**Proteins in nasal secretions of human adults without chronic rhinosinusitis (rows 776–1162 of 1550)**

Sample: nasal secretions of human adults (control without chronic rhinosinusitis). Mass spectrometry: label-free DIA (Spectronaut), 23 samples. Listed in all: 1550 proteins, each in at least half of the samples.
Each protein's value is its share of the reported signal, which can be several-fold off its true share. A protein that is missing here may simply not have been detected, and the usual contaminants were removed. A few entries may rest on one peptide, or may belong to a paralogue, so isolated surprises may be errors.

- DSG2, Desmoglein-2: 42 ppm
- AHSA1, Activator of 90 kDa heat shock protein ATPase homolog 1: 42 ppm
- ADPRS, ADP-ribosylhydrolase ARH3: 42 ppm
- BLMH, Bleomycin hydrolase: 42 ppm
- EIF4B, Eukaryotic translation initiation factor 4B: 42 ppm
- NASP, Nuclear autoantigenic sperm protein: 42 ppm
- GLRX3, Glutaredoxin-3: 42 ppm
- MYDGF, Myeloid-derived growth factor: 42 ppm
- TAX1BP3, Tax1-binding protein 3: 42 ppm
- PPIL3, Peptidyl-prolyl cis-trans isomerase-like 3: 42 ppm
- ADK, Adenosine kinase: 42 ppm
- PODXL, Podocalyxin: 42 ppm
- GCLM, Glutamate--cysteine ligase regulatory subunit: 41 ppm
- TXNL1, Thioredoxin-like protein 1: 41 ppm
- ARPC2, Actin-related protein 2/3 complex subunit 2: 41 ppm
- BCAS1, Breast carcinoma-amplified sequence 1: 41 ppm
- IGKV1-17: 41 ppm
- ITPA, Inosine triphosphate pyrophosphatase: 41 ppm
- CPA4, Carboxypeptidase A4: 41 ppm
- YBX1, Y-box-binding protein 1: 41 ppm
- PROS1, Vitamin K-dependent protein S: 41 ppm
- BOLA2, BolA-like protein 2: 41 ppm
- CTSL, Procathepsin L: 41 ppm
- RALY, RNA-binding protein Raly: 41 ppm
- PSMC5, 26S proteasome regulatory subunit 8: 40 ppm
- TMPO, Lamina-associated polypeptide 2, isoform alpha: 40 ppm
- RACK1, Small ribosomal subunit protein RACK1: 40 ppm
- C11orf54, Ester hydrolase C11orf54: 40 ppm
- CNN2, Calponin-2: 40 ppm
- SPTAN1, Spectrin alpha chain, non-erythrocytic 1: 40 ppm
- PSMB3, Proteasome subunit beta type-3: 40 ppm
- LCAT, Phosphatidylcholine-sterol acyltransferase: 39 ppm
- RPE, Ribulose-phosphate 3-epimerase: 39 ppm
- PGP, Glycerol-3-phosphate phosphatase: 39 ppm
- ARPC5, Actin-related protein 2/3 complex subunit 5: 39 ppm
- INPP5D, Phosphatidylinositol 3,4,5-trisphosphate 5-phosphatase 1: 39 ppm
- CTSC, Dipeptidyl peptidase 1: 39 ppm
- MTAP, S-methyl-5'-thioadenosine phosphorylase: 39 ppm
- PSMA6, Proteasome subunit alpha type-6: 39 ppm
- PI3, Elafin: 39 ppm
- GGH, Gamma-glutamyl hydrolase: 39 ppm
- SRSF2, Serine/arginine-rich splicing factor 2: 39 ppm
- CAND1, Cullin-associated NEDD8-dissociated protein 1: 39 ppm
- HNRNPM, Heterogeneous nuclear ribonucleoprotein M: 39 ppm
- PPP1CA, Serine/threonine-protein phosphatase PP1-alpha catalytic subunit: 39 ppm
- GLUL, Glutamine synthetase: 39 ppm
- XRCC6, X-ray repair cross-complementing protein 6: 38 ppm
- YBX3, Y-box-binding protein 3: 38 ppm
- MYCBP, c-Myc-binding protein: 38 ppm
- CLTC, Clathrin heavy chain 1: 38 ppm
- RPS3, Small ribosomal subunit protein uS3: 38 ppm
- ZYX, Zyxin: 38 ppm
- USP14, Ubiquitin carboxyl-terminal hydrolase 14: 38 ppm
- HSPH1, Heat shock protein 105 kDa: 38 ppm
- UBLCP1, Ubiquitin-like domain-containing CTD phosphatase 1: 38 ppm
- APOB, Apolipoprotein B-100: 38 ppm
- C4BPA, C4b-binding protein alpha chain: 38 ppm
- RNASE1, Ribonuclease pancreatic: 38 ppm
- APEX1, DNA repair nuclease/redox regulator APEX1: 37 ppm
- HEXB, Beta-hexosaminidase subunit beta: 37 ppm
- ADISSP, Adipose-secreted signaling protein: 37 ppm
- ATP6V1A, V-type proton ATPase catalytic subunit A: 37 ppm
- NIBAN2, Protein Niban 2: 37 ppm
- PCBP2, Poly(rC)-binding protein 2: 37 ppm
- PGM3, Phosphoacetylglucosamine mutase: 37 ppm
- TWF1, Twinfilin-1: 37 ppm
- GSTZ1, Maleylacetoacetate isomerase: 36 ppm
- LSM3, U6 snRNA-associated Sm-like protein LSm3: 36 ppm
- CARD9, Caspase recruitment domain-containing protein 9: 36 ppm
- TMOD3, Tropomodulin-3: 36 ppm
- CHST9, Carbohydrate sulfotransferase 9: 36 ppm
- ADIRF, Adipogenesis regulatory factor: 36 ppm
- BLVRA, Biliverdin reductase A: 36 ppm
- PCMT1, Protein-L-isoaspartate(D-aspartate) O-methyltransferase: 36 ppm
- ADRM1, Proteasomal ubiquitin receptor ADRM1: 35 ppm
- IQGAP2, Ras GTPase-activating-like protein IQGAP2: 35 ppm
- CD55, Complement decay-accelerating factor: 35 ppm
- SARNP, SAP domain-containing ribonucleoprotein: 35 ppm
- CCS, Copper chaperone for superoxide dismutase: 35 ppm
- HNRNPU, Heterogeneous nuclear ribonucleoprotein U: 35 ppm
- C8A, Complement component C8 alpha chain: 35 ppm
- KLK1, Kallikrein-1: 35 ppm
- BTF3L4, Transcription factor BTF3 homolog 4: 35 ppm
- DNASE2, Deoxyribonuclease-2-alpha: 35 ppm
- HEBP1, Heme-binding protein 1: 35 ppm
- GPX1, Glutathione peroxidase 1: 35 ppm
- DAG1, Dystroglycan 1: 35 ppm
- PSMA2, Proteasome subunit alpha type-2: 35 ppm
- ACTR3, Actin-related protein 3: 35 ppm
- ITLN1, Intelectin-1: 34 ppm
- FETUB, Fetuin-B: 34 ppm
- STX7, Syntaxin-7: 34 ppm
- PRSS8, Prostasin: 34 ppm
- JPT1, Jupiter microtubule associated homolog 1: 34 ppm
- CST1, Cystatin-SN: 34 ppm
- SERPINA5, Plasma serine protease inhibitor: 34 ppm
- DCTN2, Dynactin subunit 2: 34 ppm
- SEPTIN9, Septin-9: 34 ppm
- PSMB6, Proteasome subunit beta type-6: 34 ppm
- CNDP1, Beta-Ala-His dipeptidase: 34 ppm
- ANPEP, Aminopeptidase N: 34 ppm
- IGKV1-16: 33 ppm
- NSFL1C, NSFL1 cofactor p47: 33 ppm
- SDC1, Syndecan-1: 33 ppm
- NAGLU, Alpha-N-acetylglucosaminidase: 33 ppm
- HCLS1, Hematopoietic lineage cell-specific protein: 33 ppm
- DNAJB1, DnaJ homolog subfamily B member 1: 33 ppm
- ELOB, Elongin-B: 33 ppm
- CTSA, Lysosomal protective protein: 33 ppm
- ACY1, Aminoacylase-1: 33 ppm
- GPD1L, Glycerol-3-phosphate dehydrogenase 1-like protein: 33 ppm
- FKBP4, Peptidyl-prolyl cis-trans isomerase FKBP4: 33 ppm
- SF3B2, Splicing factor 3B subunit 2: 33 ppm
- PA2G4, Proliferation-associated protein 2G4: 33 ppm
- MACROH2A1, Core histone macro-H2A.1: 32 ppm
- RAB11FIP1, Rab11 family-interacting protein 1: 32 ppm
- SNX12, Sorting nexin-12: 32 ppm
- KCTD12, BTB/POZ domain-containing protein KCTD12: 32 ppm
- VAPA, Vesicle-associated membrane protein-associated protein A: 32 ppm
- LAMTOR4, Ragulator complex protein LAMTOR4: 32 ppm
- GLTP, Glycolipid transfer protein: 31 ppm
- BAG3, BAG family molecular chaperone regulator 3: 31 ppm
- SULT1A1, Sulfotransferase 1A1: 31 ppm
- PTGES3, Prostaglandin E synthase 3: 31 ppm
- VASP, Vasodilator-stimulated phosphoprotein: 31 ppm
- HAGH, Hydroxyacylglutathione hydrolase, mitochondrial: 31 ppm
- SLK, STE20-like serine/threonine-protein kinase: 31 ppm
- MAT2A, S-adenosylmethionine synthase isoform type-2: 31 ppm
- PLD3, 5'-3' exonuclease PLD3: 31 ppm
- ITIH3, Inter-alpha-trypsin inhibitor heavy chain H3: 31 ppm
- RO60, RNA-binding protein RO60: 31 ppm
- LAMTOR3, Ragulator complex protein LAMTOR3: 31 ppm
- HNMT, Histamine N-methyltransferase: 31 ppm
- GOT2, Aspartate aminotransferase, mitochondrial: 31 ppm
- UGDH, UDP-glucose 6-dehydrogenase: 31 ppm
- ACAT2, Acetyl-CoA acetyltransferase, cytosolic: 31 ppm
- DHX9, ATP-dependent RNA helicase A: 30 ppm
- ILF3, Interleukin enhancer-binding factor 3: 30 ppm
- PRB1, HCG26567, isoform CRA_c: 30 ppm
- TES, Testin: 30 ppm
- GRHPR, Glyoxylate reductase/hydroxypyruvate reductase: 30 ppm
- SPINT1, Kunitz-type protease inhibitor 1: 30 ppm
- DDX39B, Spliceosome RNA helicase DDX39B: 30 ppm
- KLC1, Kinesin light chain 1: 30 ppm
- CTSG, Cathepsin G: 30 ppm
- MYLK, Myosin light chain kinase, smooth muscle: 30 ppm
- CDH5, Cadherin-5: 30 ppm
- SCGB1D1, Secretoglobin family 1D member 1: 30 ppm
- PPP3CA, Protein phosphatase 3 catalytic subunit alpha: 30 ppm
- BST1, ADP-ribosyl cyclase/cyclic ADP-ribose hydrolase 2: 29 ppm
- DSP, Desmoplakin: 29 ppm
- RPS12, Small ribosomal subunit protein eS12: 29 ppm
- SERPINI1, Neuroserpin: 29 ppm
- RARRES1, Retinoic acid receptor responder protein 1: 29 ppm
- QDPR, Dihydropteridine reductase: 29 ppm
- MYO15A, Unconventional myosin-XV: 29 ppm
- REXO2, Oligoribonuclease, mitochondrial: 29 ppm
- SCRN1, Secernin-1: 29 ppm
- REG3A, Regenerating islet-derived protein 3-alpha: 29 ppm
- SUMO1, Small ubiquitin-related modifier 1: 29 ppm
- KHSRP, Far upstream element-binding protein 2: 29 ppm
- RAB14, Ras-related protein Rab-14: 29 ppm
- ANXA2, Annexin A2: 29 ppm
- ASRGL1, Isoaspartyl peptidase/L-asparaginase: 29 ppm
- FMOD, Fibromodulin: 29 ppm
- PABPC1, Polyadenylate-binding protein 1: 29 ppm
- RAB5B, Ras-related protein Rab-5B: 29 ppm
- F5, Coagulation factor V: 29 ppm
- PSMD9, 26S proteasome non-ATPase regulatory subunit 9: 29 ppm
- RPS14, Small ribosomal subunit protein uS11: 29 ppm
- C5, Complement C5: 29 ppm
- SSBP1, Single-stranded DNA-binding protein, mitochondrial: 29 ppm
- C6, Complement component C6: 29 ppm
- NARS1, Asparagine--tRNA ligase, cytoplasmic: 29 ppm
- HNRNPH1, Heterogeneous nuclear ribonucleoprotein H: 28 ppm
- C1R, Complement C1r subcomponent: 28 ppm
- NCF2, Neutrophil cytosol factor 2: 28 ppm
- CTSH, Pro-cathepsin H: 28 ppm
- ECI1, Enoyl-CoA delta isomerase 1, mitochondrial: 28 ppm
- TOM1, Target of Myb1 membrane trafficking protein: 28 ppm
- CTNNA1, Catenin alpha-1: 28 ppm
- CD14, Monocyte differentiation antigen CD14: 28 ppm
- FOLR1, Folate receptor alpha: 28 ppm
- RRBP1, Ribosome-binding protein 1: 28 ppm
- HMGB1, High mobility group protein B1: 28 ppm
- FAH, Fumarylacetoacetase: 28 ppm
- PKM: 28 ppm
- NQO2, Ribosyldihydronicotinamide dehydrogenase [quinone]: 27 ppm
- PTGR1, Prostaglandin reductase 1: 27 ppm
- RANGAP1, Ran GTPase-activating protein 1: 27 ppm
- GBE1, 1,4-alpha-glucan-branching enzyme: 27 ppm
- RUVBL2, RuvB-like 2: 27 ppm
- ENPP4, Bis(5'-adenosyl)-triphosphatase ENPP4: 27 ppm
- GORASP2, Golgi reassembly-stacking protein 2: 27 ppm
- ERP44, Endoplasmic reticulum resident protein 44: 27 ppm
- RBBP4, Histone-binding protein RBBP4: 27 ppm
- CLN5, Bis(monoacylglycero)phosphate synthase CLN5: 27 ppm
- LACTB2, Endoribonuclease LACTB2: 27 ppm
- SERPINB9, Serpin B9: 27 ppm
- HLA-C, HLA class I histocompatibility antigen, C alpha chain: 27 ppm
- PMM2, Phosphomannomutase 2: 27 ppm
- RSU1, Ras suppressor protein 1: 26 ppm
- GMDS, GDP-mannose 4,6 dehydratase: 26 ppm
- CANX, Calnexin: 26 ppm
- RAB27A, Ras-related protein Rab-27A: 26 ppm
- CHL1, Neural cell adhesion molecule L1-like protein: 26 ppm
- BPGM, Bisphosphoglycerate mutase: 26 ppm
- IGLV3-9, Immunoglobulin lambda variable 3-9: 26 ppm
- PDIA4, Protein disulfide-isomerase A4: 26 ppm
- PRH1, Salivary acidic proline-rich phosphoprotein 1/2: 26 ppm
- ARHGAP4, Rho GTPase-activating protein 4: 26 ppm
- TCP1, T-complex protein 1 subunit alpha: 26 ppm
- SWAP70, Switch-associated protein 70: 26 ppm
- ALDH7A1, Alpha-aminoadipic semialdehyde dehydrogenase: 25 ppm
- TLN1, Talin-1: 25 ppm
- CLIC6, Chloride intracellular channel protein 6: 25 ppm
- MAPK1, Mitogen-activated protein kinase 1: 25 ppm
- BCHE, Cholinesterase: 25 ppm
- TXNDC5, Thioredoxin domain-containing protein 5: 25 ppm
- BCL2L15, Bcl-2-like protein 15: 25 ppm
- PPT1, Palmitoyl-protein thioesterase 1: 25 ppm
- SNX18, Sorting nexin-18: 25 ppm
- NME1, Nucleoside diphosphate kinase A: 25 ppm
- LZTFL1, Leucine zipper transcription factor-like protein 1: 25 ppm
- MPST, 3-mercaptopyruvate sulfurtransferase: 25 ppm
- MAGOHB, Protein mago nashi homolog 2: 25 ppm
- ERAP1, Endoplasmic reticulum aminopeptidase 1: 25 ppm
- TUBA4A, Tubulin alpha-4A chain: 25 ppm
- SFPQ, Splicing factor, proline- and glutamine-rich: 25 ppm
- PHPT1, 14 kDa phosphohistidine phosphatase: 25 ppm
- GRN, Progranulin: 25 ppm
- ARHGEF12, Rho guanine nucleotide exchange factor 12: 24 ppm
- HNRNPA3, Heterogeneous nuclear ribonucleoprotein A3: 24 ppm
- ERO1A, ERO1-like protein alpha: 24 ppm
- AMY1A: 24 ppm
- CARHSP1, Calcium-regulated heat-stable protein 1: 24 ppm
- NAE1, NEDD8-activating enzyme E1 regulatory subunit: 24 ppm
- GSPT1, Eukaryotic peptide chain release factor GTP-binding subunit ERF3A: 24 ppm
- CYCS, Cytochrome c: 24 ppm
- PAFAH1B1, Platelet-activating factor acetylhydrolase IB subunit beta: 24 ppm
- PAIP1, Polyadenylate-binding protein-interacting protein 1: 24 ppm
- ATP6V1B2, V-type proton ATPase subunit B, brain isoform: 24 ppm
- PPP1R2, Protein phosphatase inhibitor 2: 24 ppm
- DYNLL1/DYNLL2, Dynein light chain 1, cytoplasmic: 24 ppm
- ARSA, Arylsulfatase A: 23 ppm
- CEACAM6, Cell adhesion molecule CEACAM6: 23 ppm
- USP15, Ubiquitin carboxyl-terminal hydrolase 15: 23 ppm
- CDC37, Hsp90 co-chaperone Cdc37: 23 ppm
- DNPEP, Aspartyl aminopeptidase: 23 ppm
- HNRNPL, Heterogeneous nuclear ribonucleoprotein L: 23 ppm
- PPP4R3B, Serine/threonine-protein phosphatase 4 regulatory subunit 3B: 23 ppm
- HDGFL2, Hepatoma-derived growth factor-related protein 2: 23 ppm
- PUF60, Poly(U)-binding-splicing factor PUF60: 23 ppm
- LY6D, Lymphocyte antigen 6D: 23 ppm
- DDB1, DNA damage-binding protein 1: 23 ppm
- THBS1, Thrombospondin-1: 23 ppm
- SUCLG2, Succinate--CoA ligase [GDP-forming] subunit beta, mitochondrial: 23 ppm
- UFD1, Ubiquitin recognition factor in ER-associated degradation protein 1: 23 ppm
- JMJD7, Bifunctional peptidase and (3S)-lysyl hydroxylase JMJD7: 23 ppm
- TBCB, Tubulin-folding cofactor B: 22 ppm
- FLNB, Filamin-B: 22 ppm
- DDI2, Protein DDI1 homolog 2: 22 ppm
- SUGT1, Protein SGT1 homolog: 22 ppm
- PBDC1, Protein PBDC1: 22 ppm
- BAX, Apoptosis regulator BAX: 22 ppm
- NAP1L4, Nucleosome assembly protein 1-like 4: 22 ppm
- TKFC, Triokinase/FMN cyclase: 22 ppm
- WDR54, WD repeat-containing protein 54: 22 ppm
- EPS15, Epidermal growth factor receptor substrate 15: 22 ppm
- RPIA, Ribose-5-phosphate isomerase: 22 ppm
- OTOF, Otoferlin: 22 ppm
- PTGR2, Prostaglandin reductase 2: 22 ppm
- MISP, Mitotic interactor and substrate of PLK1: 21 ppm
- POSTN, Periostin: 21 ppm
- SIRPA, Tyrosine-protein phosphatase non-receptor type substrate 1: 21 ppm
- CRYZ, Quinone oxidoreductase: 21 ppm
- DCPS, m7GpppX diphosphatase: 21 ppm
- LSR, Lipolysis-stimulated lipoprotein receptor: 21 ppm
- FUBP1, Far upstream element-binding protein 1: 21 ppm
- ACO2, Aconitate hydratase, mitochondrial: 21 ppm
- KLK11, Kallikrein-11: 21 ppm
- CCT5, T-complex protein 1 subunit epsilon: 21 ppm
- ARF4, ADP ribosylation factor 4: 21 ppm
- PFDN2, Prefoldin subunit 2: 21 ppm
- TFF3, Trefoil factor 3: 21 ppm
- ARPC3, Actin-related protein 2/3 complex subunit 3: 21 ppm
- PGM2L1, Glucose 1,6-bisphosphate synthase: 21 ppm
- LRRFIP1, Leucine-rich repeat flightless-interacting protein 1: 21 ppm
- HSPD1, 60 kDa heat shock protein, mitochondrial: 21 ppm
- ILF2, Interleukin enhancer-binding factor 2: 20 ppm
- UAP1, UDP-N-acetylhexosamine pyrophosphorylase: 20 ppm
- RPL12, Large ribosomal subunit protein uL11: 20 ppm
- CARS1, Cysteine--tRNA ligase, cytoplasmic: 20 ppm
- CASP7, Caspase-7: 20 ppm
- PELO, Protein pelota homolog: 20 ppm
- FKBP3, Peptidyl-prolyl cis-trans isomerase FKBP3: 20 ppm
- ARPC1B, Actin-related protein 2/3 complex subunit 1B: 20 ppm
- HNRNPR, Heterogeneous nuclear ribonucleoprotein R: 20 ppm
- TGM2, Protein-glutamine gamma-glutamyltransferase 2: 20 ppm
- CNPY2, Protein canopy homolog 2: 20 ppm
- ANXA6, Annexin A6: 20 ppm
- OLA1, Obg-like ATPase 1: 20 ppm
- ISOC1, Isochorismatase domain-containing protein 1: 20 ppm
- SARS1, Serine--tRNA ligase, cytoplasmic: 20 ppm
- LHPP, Phospholysine phosphohistidine inorganic pyrophosphate phosphatase: 20 ppm
- MAN2B1, Lysosomal alpha-mannosidase: 20 ppm
- GET3, ATPase GET3: 19 ppm
- EPB41L1, Band 4.1-like protein 1: 19 ppm
- RHOG, Rho-related GTP-binding protein RhoG: 19 ppm
- TACSTD2, Tumor-associated calcium signal transducer 2: 19 ppm
- C8B, Complement component C8 beta chain: 19 ppm
- IFT25, Intraflagellar transport protein 25 homolog: 19 ppm
- EIF2S1, Eukaryotic translation initiation factor 2 subunit 1: 19 ppm
- GALNT5, Polypeptide N-acetylgalactosaminyltransferase 5: 19 ppm
- CASP1, Caspase-1: 19 ppm
- CAPN13, Calpain-13: 19 ppm
- NECTIN4, Nectin-4: 19 ppm
- CPD, Carboxypeptidase D: 19 ppm
- ACLY, ATP-citrate synthase: 19 ppm
- SOD3, Extracellular superoxide dismutase [Cu-Zn]: 19 ppm
- AP2B1, AP complex subunit beta: 19 ppm
- PTBP1, Polypyrimidine tract-binding protein 1: 19 ppm
- HARS1, Histidine--tRNA ligase, cytoplasmic: 19 ppm
- PSCA, Prostate stem cell antigen: 19 ppm
- GLB1, Beta-galactosidase: 19 ppm
- PLPBP, Pyridoxal phosphate homeostasis protein: 19 ppm
- NRDC, Nardilysin: 19 ppm
- AARS1, Alanine--tRNA ligase, cytoplasmic: 19 ppm
- CCT2, T-complex protein 1 subunit beta: 19 ppm
- CAB39, Calcium-binding protein 39: 19 ppm
- RPS21, Small ribosomal subunit protein eS21: 19 ppm
- ARHGAP18, Rho GTPase-activating protein 18: 19 ppm
- ADI1, Acireductone dioxygenase: 19 ppm
- AGR3, Anterior gradient protein 3: 19 ppm
- PAFAH1B3, Platelet-activating factor acetylhydrolase IB subunit alpha1: 19 ppm
- MB, Myoglobin: 19 ppm
- ACO1, Cytoplasmic aconitate hydratase: 18 ppm
- TRIM28, Transcription intermediary factor 1-beta: 18 ppm
- EPS8L1, Epidermal growth factor receptor kinase substrate 8-like protein 1: 18 ppm
- TARS1, Threonine--tRNA ligase 1, cytoplasmic: 18 ppm
- WASHC2C/WASHC2A, WASH complex subunit 2C: 18 ppm
- LBR, Delta(14)-sterol reductase LBR: 18 ppm
- FAM3C, Protein FAM3C: 18 ppm
- SDF4, 45 kDa calcium-binding protein: 18 ppm
- GMPPA, Mannose-1-phosphate guanylyltransferase regulatory subunit alpha: 18 ppm
- IGKV2D-29, Immunoglobulin kappa variable 2D-29: 18 ppm
- CEACAM1, Cell adhesion molecule CEACAM1: 18 ppm
- ARRB1, Beta-arrestin-1: 18 ppm
- PFKP, ATP-dependent 6-phosphofructokinase, platelet type: 18 ppm
- CRKL, Crk-like protein: 18 ppm
- GFPT1, Glutamine--fructose-6-phosphate aminotransferase [isomerizing] 1: 18 ppm
- PTER, N-acetyltaurine hydrolase: 18 ppm
- FNTA, Protein farnesyltransferase/geranylgeranyltransferase type-1 subunit alpha: 18 ppm
- HDHD2, Haloacid dehalogenase-like hydrolase domain-containing protein 2: 18 ppm
- PFDN6, Prefoldin subunit 6: 18 ppm
- RBBP9, Serine hydrolase RBBP9: 17 ppm
- CHI3L2, Chitinase-3-like protein 2: 17 ppm
- SELL, L-selectin: 17 ppm
- HNRNPUL2, Heterogeneous nuclear ribonucleoprotein U-like protein 2: 17 ppm
- SHBG, Sex hormone-binding globulin: 17 ppm
- ARG1, Arginase-1: 17 ppm
- DENR, Density-regulated protein: 17 ppm
- RPS25, Small ribosomal subunit protein eS25: 17 ppm
- TSNAX, Translin-associated protein X: 17 ppm
- NDRG1, Protein NDRG1: 17 ppm
- PEA15, Astrocytic phosphoprotein PEA-15: 17 ppm
- SDCBP, Syntenin-1: 17 ppm
- DPYSL2, Dihydropyrimidinase-related protein 2: 17 ppm
- STRAP, Serine-threonine kinase receptor-associated protein: 17 ppm
- FAM107B, Protein FAM107B: 17 ppm
- GART, Trifunctional purine biosynthetic protein adenosine-3: 17 ppm
- SARG, Specifically androgen-regulated gene protein: 17 ppm
- KARS1, Lysine--tRNA ligase: 17 ppm
- FH, Fumarate hydratase, mitochondrial: 17 ppm
- PITHD1, PITH domain-containing protein 1: 17 ppm
- TPP1, Tripeptidyl-peptidase 1: 17 ppm
- ANP32B, Acidic leucine-rich nuclear phosphoprotein 32 family member B: 17 ppm
- SIL1, Nucleotide exchange factor SIL1: 17 ppm
- UROD, Uroporphyrinogen decarboxylase: 17 ppm
- FSCN1, Fascin: 17 ppm
- RAB18, Ras-related protein Rab-18: 17 ppm
- PSMB8, Proteasome subunit beta type-8: 16 ppm
- ZNF185, Zinc finger protein 185: 16 ppm
- AP2A1, AP-2 complex subunit alpha-1: 16 ppm
- PAK1, Serine/threonine-protein kinase PAK 1: 16 ppm
- NIBAN1, Protein Niban 1: 16 ppm
- GMFB, Glia maturation factor beta: 16 ppm